**CTHT_0032960 Putative golgi vesicle protein in Chaetomium thermophilum [G0S5H3]**

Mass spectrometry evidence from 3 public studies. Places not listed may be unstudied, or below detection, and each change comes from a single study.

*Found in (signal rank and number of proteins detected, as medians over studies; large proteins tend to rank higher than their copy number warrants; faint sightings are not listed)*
• cultured cells | #650 of 5000 (1 study)
• mycelium | #750 of 3700 (1 study)

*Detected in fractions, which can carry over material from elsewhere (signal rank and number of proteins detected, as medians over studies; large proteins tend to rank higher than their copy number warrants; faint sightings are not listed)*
• cultured cells, high-molecular-weight SEC fractions | #400 of 3000 (1 study)